## ZMO1873 Glutaredoxin in Zymomonas mobilis

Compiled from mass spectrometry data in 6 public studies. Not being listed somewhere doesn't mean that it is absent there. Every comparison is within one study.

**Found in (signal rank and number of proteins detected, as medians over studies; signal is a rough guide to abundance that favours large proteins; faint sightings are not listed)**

cultured cells: no. 710 of 1500 (6 studies, 570 to 920)

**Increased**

Zymomonas mobilis ZM4 cultures in minimal glucose medium | oxygen exposure for 30 min vs anaerobic time zero | 1.9-fold (n=3)
Zymomonas mobilis ZM4 cultures in minimal glucose medium | oxygen exposure for 60 min vs anaerobic time zero | 2.6-fold (n=3)
Zymomonas mobilis ZM4 cultures in minimal glucose medium | oxygen exposure for 120 min vs anaerobic time zero | 3.5-fold (n=3)
extracellular fraction (culture supernatant) of Zymomonas mobilis ZM4 expressing Caulobacter crescentus glycosyl hydrolase GH3 | cellobiose-adapted growth vs glucose growth | 1.8-fold (n=3)
Zymomonas mobilis ZM4 cells grown in rich medium with glucose | aerobic vs anaerobic growth, rich medium, growth phase | 2.4-fold (n=3)
Zymomonas mobilis ZM4 cells grown in rich medium with glucose | aerobic vs anaerobic growth, rich medium, stationary phase | 2.5-fold (n=3)
Zymomonas mobilis ZM4 cultures grown anaerobically | 50% hydrolysate vs minimal medium | 1.7-fold (n=3)
Zymomonas mobilis ZM4 cultures grown anaerobically | 100% hydrolysate vs minimal medium | 2-fold (n=3)
Zymomonas mobilis ZM4 cultures grown anaerobically | 0.8 M ethanol vs untreated minimal medium | 1.5-fold (n=3)
Zymomonas mobilis ZM4 cultures grown anaerobically | 0.1 M isobutanol vs untreated minimal medium | 1.7-fold (n=4)
Zymomonas mobilis ZM4 cultures grown anaerobically | 0.15 M isobutanol vs untreated minimal medium | 2.5-fold (n=4)